**HS1 – Stress-response A/B barrel domain-containing protein HS1, Arabidopsis thaliana [Q9LUV2]**

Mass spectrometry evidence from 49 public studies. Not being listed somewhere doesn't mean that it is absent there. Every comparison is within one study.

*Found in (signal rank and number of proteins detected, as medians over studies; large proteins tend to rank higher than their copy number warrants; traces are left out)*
- cell suspension culture	rank 550 of 4800 (1 study)
- cultured cells	rank 470 of 3500 (3 studies, 280 to 2200)
- whole plant	rank 610 of 4600 (4 studies, 350 to 1300)
- rosette	rank 770 of 3800 (3 studies, 660 to 1100)
- leaf epidermis	rank 900 of 3700 (1 study)
- leaf	rank 800 of 2900 (10 studies, middle half 650 to 1200)
- leaf epidermis (Arabidopsis thaliana with Fusarium graminearum)	rank 920 of 3600 (1 study)
- seedling	rank 1100 of 4100 (16 studies, middle half 630 to 1500)
- root	rank 1500 of 6600 (5 studies, 1100 to 4200)
- seed	rank 1900 of 7800 (1 study)
- shoot	rank 1500 of 4100 (4 studies, 1300 to 2500)
- seedling (Arabidopsis thaliana with Actinacidiphila cocklensis)	rank 1400 of 2400 (1 study)
- seedling (Arabidopsis thaliana with Actinacidiphila bryophytorum)	rank 1500 of 2400 (1 study)

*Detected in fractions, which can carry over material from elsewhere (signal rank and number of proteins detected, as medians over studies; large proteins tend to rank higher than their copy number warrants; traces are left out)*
- cell suspension culture, soluble fraction	rank 16 of 6000 (1 study)
- hypocotyl, cytosol	rank 630 of 2900 (1 study)

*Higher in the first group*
- var1-1 mutant vs wild type, under cold stress at 12 °C [whole Arabidopsis thaliana plants]: 2.3x (n=3)

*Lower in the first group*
- phosphate vs phosphate-starved [Arabidopsis thaliana suspension cell cultures]: 1.7x (n=4)
- phosphite vs phosphate-starved [Arabidopsis thaliana suspension cell cultures]: 2.2x (n=4)

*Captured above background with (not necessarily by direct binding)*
- RGA-TurboID pull-down vs GFP-TurboID control [streptavidin pull-downs from Arabidopsis thaliana seedlings expressing RGA-TurboID vs streptavidin pull-downs from Arabidopsis thaliana seedlings expressing GFP-TurboID]: 2.5x (n=3)
- TurboID-ROP6 pull-down vs TurboID-YFP alone, both IAA-treated [streptavidin pull-downs from 7-day-old Arabidopsis thaliana seedlings expressing TurboID-Venus-ROP6 vs streptavidin pull-downs from 7-day-old Arabidopsis thaliana seedlings expressing TurboID-YFP]: 3.4x (n=3)

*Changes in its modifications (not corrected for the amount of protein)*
- K5 ubiquitination (K-ε-GG) (Q9LUV2): dexamethasone (10 µM, 6 h, VND7 induction) vs mock, in VND7-VP16-GR line [10-day-old Arabidopsis thaliana seedlings]: 1.6x lower (n=4)